Branched-chain alpha-ketoacid treatment of primary human pulmonary artery smooth muscle cells: intracellular metabolites

Primary human pulmonary artery smooth muscle cells were given a mixture of the three branched-chain alpha-ketoacids for 8 hours, at 50 to 100 µM in the medium, and compared with untreated cells. The three are ketoisocaproate (4-methyl-2-oxopentanoate), ketoisovalerate and keto-methylvalerate, made when leucine, valine and isoleucine are transaminated. The study proposes that they inhibit the prolyl hydroxylase PHD2 and so stabilise HIF1α without hypoxia, shifting the cells toward glycolysis.

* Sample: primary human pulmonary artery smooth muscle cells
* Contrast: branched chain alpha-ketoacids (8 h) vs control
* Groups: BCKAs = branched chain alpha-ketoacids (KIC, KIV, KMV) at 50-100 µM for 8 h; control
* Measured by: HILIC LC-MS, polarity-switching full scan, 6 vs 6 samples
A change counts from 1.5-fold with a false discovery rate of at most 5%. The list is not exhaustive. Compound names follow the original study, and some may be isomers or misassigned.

Of 138 compounds compared, 3 were higher and 2 lower in “BCKAs” than in “control”.

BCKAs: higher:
Molecule	Fold
4-Methyl-2-oxopentanoic acid	3.6×
2-Oxoglutaric acid	2.1×
Deoxycytidine	1.6×

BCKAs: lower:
Metabolite	Fold
Carbamoylaspartic acid	1.6×
Aspartic acid	1.6×

The largest rise is in 4-methyl-2-oxopentanoic acid, the leucine-derived ketoacid that was added, which shows the treatment entered the cells. 2-Oxoglutaric acid also rises, as expected if branched-chain aminotransferase runs in reverse, passing amino groups from glutamate onto the added ketoacids. Aspartic acid and carbamoylaspartic acid, an early intermediate of pyrimidine synthesis, both fall.